**At3g16895 Defensin-like protein 47 in Arabidopsis thaliana**

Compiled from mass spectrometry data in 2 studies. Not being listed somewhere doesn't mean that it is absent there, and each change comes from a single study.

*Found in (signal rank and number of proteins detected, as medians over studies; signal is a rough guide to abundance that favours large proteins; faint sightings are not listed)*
dry seed — rank 1500 of 2800 (1 study)

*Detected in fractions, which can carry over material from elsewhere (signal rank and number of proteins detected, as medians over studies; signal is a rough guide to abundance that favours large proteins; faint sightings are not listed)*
seed, polysomes — rank 1800 of 6400 (1 study)

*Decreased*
seeds of Arabidopsis thaliana accession Cvi-0 | imbibed (48 h) vs after-ripened seeds, monosomal fraction | 5.6x (n=3)